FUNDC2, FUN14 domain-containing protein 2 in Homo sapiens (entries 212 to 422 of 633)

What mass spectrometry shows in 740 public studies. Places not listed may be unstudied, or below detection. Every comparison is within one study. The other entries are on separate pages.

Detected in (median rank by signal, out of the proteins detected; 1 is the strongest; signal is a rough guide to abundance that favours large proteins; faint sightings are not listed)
liver sinusoidal endothelial cells  rank 2800 of 6800 (1 study)
Huh7 xenograft tumor (Homo sapiens with Mus musculus)  rank 2200 of 4400 (1 study)
N/TERT-1 keratinocytes  rank 2800 of 6900 (1 study)
A431 cells  rank 3000 of 7900 (3 studies, 2700 to 3700)
meninges  rank 1700 of 2400 (1 study)
SD-1 cells  rank 2600 of 5700 (1 study)
double-positive cells  rank 2600 of 5800 (1 study)
SNU-423 cells  rank 2800 of 6600 (1 study)
melanoma  rank 2900 of 7300 (3 studies, 2300 to 4400)
medulloblastoma tumor  rank 3100 of 8300 (1 study)
hepatocyte spheroids  rank 1900 of 3200 (3 studies, 1500 to 2300)
brain endothelial cells  rank 3200 of 8500 (1 study)
LS1034 cells  rank 3000 of 7900 (1 study)
fibroblasts  rank 2800 of 6800 (3 studies, 1200 to 4700)
IGROV1 cells  rank 2500 of 5200 (1 study)
frontal cortex  rank 2200 of 4100 (3 studies, 2200 to 2400)
K029A cells  rank 2800 of 6600 (1 study)
medulla oblongata  rank 1900 of 2900 (1 study)
KURAMOCHI cells  rank 2500 of 5100 (1 study)
HT-29 cells  rank 3000 of 7500 (5 studies, 1900 to 4200)
kidney endothelial cells  rank 3300 of 8500 (1 study)
LPS141 cells  rank 2900 of 6600 (1 study)
glioma stem cells  rank 3300 of 8500 (2 studies, 3100 to 3500)
internal thoracic artery endothelial cells  rank 2000 of 3000 (1 study)
limbal epithelial stem cells  rank 2300 of 4100 (1 study)
cultured breast cell line  rank 3000 of 6900 (1 study)
RKO cells  rank 3100 of 7100 (4 studies, 2700 to 4600)
retinal pigment epithelium  rank 3000 of 7100 (1 study)
U2OS cells  rank 2900 of 6600 (13 studies, middle half 2300 to 3700)
induced pluripotent stem cells  rank 3200 of 7800 (9 studies, middle half 2900 to 4500)
monocyte-derived mature dendritic cells (Homo sapiens with Human alphaherpesvirus 2)  rank 2200 of 3800 (1 study)
pericytes (Homo sapiens with Human immunodeficiency virus 1 with Severe acute respiratory syndrome coronavirus 2)  rank 2900 of 6500 (1 study)
SK-MEL-2 cells  rank 2900 of 6600 (1 study)
LS174T cells  rank 2800 of 6000 (1 study)
HEK293A cells  rank 2400 of 4400 (1 study)
diffuse intrinsic pontine glioma cells  rank 2300 of 4100 (1 study)
pericytes (Homo sapiens with Severe acute respiratory syndrome coronavirus 2)  rank 3000 of 6500 (1 study)
Caco-2 cells  rank 2700 of 5200 (3 studies, 2600 to 3400)
dermal microvascular endothelial cells  rank 3000 of 6500 (1 study)
CD4+CCR6+ T cells  rank 2600 of 5000 (1 study)
dorsolateral prefrontal cortex  rank 2000 of 2800 (1 study)
skin tumor  rank 3000 of 6500 (1 study)
placenta barrier model  rank 3100 of 7000 (1 study)
MOLT-4 cells  rank 2900 of 6100 (1 study)
RCC4 cells  rank 3000 of 6300 (1 study)
DKFZ-BT66 cells  rank 2800 of 5700 (1 study)
mitral valve  rank 2000 of 3000 (1 study)
coronary artery endothelial cells  rank 2600 of 4800 (1 study)
MEG-01 cells  rank 3200 of 7300 (2 studies, 2900 to 3500)
GP2d cells  rank 3000 of 6200 (1 study)
lymphoma cell lines  rank 3600 of 9100 (1 study)
lung endothelial cells  rank 3500 of 8500 (1 study)
cultured cancer cells  rank 3400 of 8300 (1 study)
iPSC-derived cardiac cells  rank 3100 of 6800 (1 study)
KBM-7 cells  rank 3300 of 7500 (1 study)
iPSC-derived neurons  rank 3100 of 6600 (3 studies, 1100 to 4000)
MDA-MB-231 cells  rank 3000 of 6000 (16 studies, middle half 1900 to 3400)
DAOY cells  rank 3200 of 7000 (1 study)
mesangial cells  rank 3200 of 6800 (1 study)
embryoid bodies  rank 3200 of 7200 (1 study)
Mono-Mac-6 cells  rank 3000 of 6000 (1 study)
neuroblastoma cells  rank 2400 of 3800 (1 study)
HepAD38 cells  rank 2500 of 4400 (1 study)
KM12SM cells  rank 3100 of 6700 (1 study)
colon mucosa  rank 2600 of 4600 (2 studies, 2300 to 2900)
thyroid gland  rank 2400 of 4000 (1 study)
SK-OV-3 cells  rank 2700 of 4900 (2 studies, 2600 to 2700)
U937 cells  rank 3200 of 6800 (2 studies, 2900 to 3500)
carotid atherosclerotic plaque  rank 2600 of 4400 (1 study)
DKFZ-BT40 cells  rank 2900 of 5600 (1 study)
ileum  rank 2300 of 3500 (1 study)
HK-2 cells (Homo sapiens with Severe acute respiratory syndrome coronavirus 2)  rank 2500 of 4300 (1 study)
Huh7 cells  rank 3300 of 7500 (8 studies, middle half 2100 to 4000)
CD34+ hematopoietic stem/progenitor cells  rank 3200 of 7000 (1 study)
H4 neuroglioma cells  rank 2300 of 3500 (1 study)
articular chondrocytes  rank 3300 of 7200 (1 study)
entorhinal cortex  rank 2700 of 4800 (1 study)
kidney tubulointerstitium  rank 3200 of 6800 (1 study)
astrocytes  rank 2900 of 5600 (1 study)
blood  rank 2300 of 3400 (1 study)
cardiac microtissue  rank 2300 of 3300 (1 study)
RPMI-8226 cells  rank 3100 of 6200 (2 studies, 2800 to 3300)
peripheral blood mononuclear cells  rank 3000 of 5900 (3 studies, 2700 to 3500)
astrocytes (Homo sapiens with Human immunodeficiency virus 1 with Severe acute respiratory syndrome coronavirus 2)  rank 2900 of 5600 (1 study)
T47D cells  rank 3100 of 6400 (2 studies, 2900 to 3400)
KMS-34 cells  rank 2700 of 4700 (1 study)
iPSC-derived microglia  rank 3200 of 6700 (2 studies, 2900 to 3600)
SK-N-BE(2) cells  rank 3200 of 6600 (2 studies, 3100 to 3300)
colorectal cancer organoids  rank 3100 of 6200 (1 study)
HMy2.C1R cells  rank 3500 of 7700 (1 study)
Caco-2 cells (Homo sapiens with Severe acute respiratory syndrome coronavirus 2)  rank 3100 of 5900 (2 studies, 2800 to 3400)
KM12 cells  rank 2600 of 4300 (1 study)
H441 cells  rank 3500 of 7700 (2 studies, 3000 to 4000)
craniopharyngioma  rank 2400 of 3600 (1 study)
NB1 cells  rank 3700 of 8300 (2 studies, 2700 to 4700)
keratinocytes  rank 2700 of 4400 (2 studies, 2200 to 3100)
lung adenocarcinoma cells  rank 3400 of 7100 (2 studies, 2500 to 4300)
skeletal muscle myotubes  rank 2400 of 3600 (1 study)
vertebra  rank 3100 of 5700 (1 study)
pancreatic duct-like organoids  rank 2600 of 4200 (1 study)
A375 cells  rank 3200 of 6100 (7 studies, 2200 to 5300)
KM12L4a cells  rank 3000 of 5600 (1 study)
osteosarcoma cells  rank 3400 of 7100 (1 study)
WM239A cells  rank 3500 of 7200 (1 study)
T-ALL cells  rank 3500 of 7500 (1 study)
HaCaT cells  rank 3700 of 8400 (3 studies, 3600 to 4400)
T2 cells  rank 2800 of 4700 (1 study)
HFF-1 cells (Homo sapiens with Human betaherpesvirus 5)  rank 2900 of 5100 (1 study)
cortical organoids  rank 2900 of 4900 (3 studies, 2100 to 3800)
colon goblet cells  rank 3400 of 6800 (1 study)
Capan-2 cells  rank 2900 of 4900 (1 study)
patient-derived tumoroids  rank 3400 of 6600 (1 study)
MEL202 R625G-DEG cells  rank 3700 of 7900 (1 study)
pancreatic stroma  rank 3000 of 5300 (1 study)
CHME3 cells  rank 2600 of 3800 (1 study)
medulloblastoma  rank 3700 of 7700 (2 studies, 3100 to 4300)
skull  rank 3000 of 5100 (1 study)
astrocytes (Homo sapiens with Severe acute respiratory syndrome coronavirus 2)  rank 3100 of 5600 (1 study)
glioblastoma cells  rank 3600 of 7200 (3 studies, 2800 to 3700)
OPM-2 cells  rank 3800 of 8100 (1 study)
A549 cells  rank 3600 of 7200 (17 studies, middle half 2600 to 4300)
transplanted colon organoids  rank 2900 of 4700 (1 study)
midbrain organoids  rank 3400 of 6300 (1 study)
U1 cells (Homo sapiens with Human immunodeficiency virus 1)  rank 3400 of 6400 (1 study)
SK-N-BE(2)-C cells  rank 2900 of 4700 (1 study)
memory T cells  rank 3200 of 5500 (1 study)
germinal vesicle oocytes  rank 3300 of 6000 (1 study)
SW1463 cells  rank 3900 of 8600 (1 study)
NALM-6 cells  rank 3900 of 8100 (1 study)
white matter  rank 3600 of 6900 (1 study)
HT-1080 cells  rank 4000 of 8500 (2 studies, 3400 to 4600)
SKM-1 cells  rank 3300 of 6000 (1 study)
endometrium  rank 2700 of 4000 (1 study)
MM.1S cells  rank 3600 of 6800 (5 studies, 3000 to 4700)
DLD-1 cells  rank 4100 of 8900 (3 studies, 3700 to 4800)
HepG2 cells  rank 3700 of 7400 (12 studies, middle half 2800 to 4000)
A673 cells  rank 3400 of 6300 (1 study)
BT-20 cells  rank 3900 of 8100 (1 study)
esophagus  rank 3300 of 5900 (2 studies, 2700 to 4000)
A549 cells (Homo sapiens with Influenza A virus)  rank 3600 of 7100 (4 studies, 2500 to 5300)
breast  rank 3500 of 6600 (2 studies, 3500 to 3600)
A549-ACE2 cells  rank 3400 of 6000 (2 studies, 3300 to 3400)
MDA-MB-468 cells  rank 4100 of 8800 (2 studies, 3400 to 4700)
A549-ACE2 cells (Homo sapiens with Severe acute respiratory syndrome-related coronavirus)  rank 3300 of 5700 (1 study)
naive T cells  rank 3200 of 5400 (1 study)
brain organoids (Homo sapiens with Oropouche virus)  rank 3200 of 5200 (1 study)
ES-2 cells  rank 3100 of 4800 (1 study)
cancer-associated fibroblasts  rank 3700 of 6700 (2 studies, 2900 to 4400)
OECM-1 cells  rank 3700 of 6700 (1 study)
PANC-1 cells  rank 3800 of 7200 (4 studies, 1900 to 3900)
MIA PaCa-2 cells  rank 3600 of 6100 (7 studies, 2000 to 4200)
trophectoderm-like cells  rank 4200 of 8600 (1 study)
MFM223 and MDA-MB-231 cells  rank 3800 of 6900 (1 study)
RH36 cells  rank 3000 of 4300 (1 study)
A549-ACE2 cells (Homo sapiens with Severe acute respiratory syndrome coronavirus 2)  rank 3500 of 6000 (2 studies, 3500 to 3600)
PSN1 cells  rank 4300 of 8900 (1 study)
Calu-3 cells  rank 4000 of 7400 (2 studies, 3200 to 4800)
Ewing sarcoma cells  rank 4000 of 7300 (1 study)
brain microvascular endothelial cells  rank 3400 of 5300 (3 studies, 2400 to 4900)
intestinal organoid monolayers (Homo sapiens with microbial community)  rank 3700 of 6300 (1 study)
pelvis  rank 3400 of 5400 (1 study)
bone marrow mesenchymal stem cells  rank 3900 of 7100 (1 study)
luminal progenitor cells  rank 3600 of 5800 (1 study)
A-498 cells  rank 4000 of 7400 (1 study)
ARPE-19 cells  rank 3800 of 6600 (2 studies, 3300 to 4300)
gingival fibroblasts (Homo sapiens with Human alphaherpesvirus 1)  rank 3400 of 5200 (1 study)
HCT116 cells  rank 4000 of 7400 (9 studies, middle half 3200 to 5100)
renal proximal tubular epithelial cells  rank 4100 of 7500 (1 study)
kidney tubular epithelial cells  rank 4500 of 9200 (1 study)
1BR3-hTERT cells  rank 4100 of 7400 (1 study)
HAP1 cells  rank 4000 of 7200 (8 studies, middle half 2900 to 4700)
iPSC-derived neural cells  rank 4300 of 8300 (1 study)
substantia nigra  rank 3400 of 5200 (1 study)
dentate gyrus  rank 3300 of 4900 (1 study)
pleura  rank 3600 of 5500 (1 study)
bladder cancer cell lines  rank 3300 of 4900 (1 study)
pelvis bone marrow  rank 3500 of 5500 (1 study)
renal proximal tubular epithelial cells (Homo sapiens with BK polyomavirus)  rank 4200 of 7500 (1 study)
HFFF2 cells (Homo sapiens with Human betaherpesvirus 5)  rank 4000 of 6800 (1 study)
NCI-H1568 cells  rank 4100 of 7200 (1 study)
EOL-1 cells  rank 3700 of 5900 (1 study)
U251 cells  rank 3600 of 5400 (3 studies, 2400 to 4100)
hESC-derived organoids  rank 4100 of 7200 (1 study)
differentiated neural progenitor cells  rank 3800 of 5900 (1 study)
giant cell tumor of bone cells  rank 4100 of 7000 (1 study)
ML-2 cells  rank 3800 of 5800 (1 study)
COR-L24 cells  rank 4600 of 8500 (1 study)
tumor  rank 3900 of 6200 (1 study)
gastric cancer cell lines  rank 4300 of 7500 (1 study)
pancreatic neuroendocrine neoplasm  rank 4200 of 7000 (1 study)
testis  rank 3800 of 5700 (1 study)
U-87 MG cells  rank 4300 of 7400 (3 studies, 1500 to 4400)
Ewing sarcoma xenograft tumors (Homo sapiens with Mus musculus)  rank 3800 of 5600 (1 study)
HaCaT cells (Homo sapiens with Human alphaherpesvirus 1)  rank 3900 of 5800 (1 study)
HEK293 Flp-In cells  rank 4700 of 8400 (1 study)
A549 cells (Homo sapiens with Simian adenovirus Y25 with Severe acute respiratory syndrome coronavirus 2)  rank 4100 of 6400 (1 study)
colon organoids  rank 4500 of 7500 (1 study)
Calu-3 cells (Homo sapiens with Severe acute respiratory syndrome coronavirus 2)  rank 4500 of 7400 (3 studies, 3400 to 4800)
PLB-985 cells  rank 4000 of 5900 (1 study)
embryonic stem cells  rank 4700 of 8100 (4 studies, 2500 to 5000)
LP-1 cells  rank 4700 of 8100 (1 study)
iPSC-derived retinal pigment epithelium  rank 4600 of 7600 (1 study)
1321N1 cells  rank 5500 of 11000 (1 study)
KG-1 cells  rank 4100 of 6000 (1 study)
Kasumi-1 cells  rank 4100 of 5900 (1 study)
fibroblasts (Homo sapiens with human cytomegalovirus)  rank 4400 of 6600 (1 study)
fibroblasts (Homo sapiens with Human betaherpesvirus 5)  rank 4500 of 6900 (1 study)
D283 Med cells  rank 5300 of 9600 (1 study)
NCI-H2030 cells  rank 4300 of 6200 (1 study)
jejunal enteroids  rank 4500 of 6700 (1 study)
hTERT RPE-1 cells  rank 4600 of 7100 (1 study)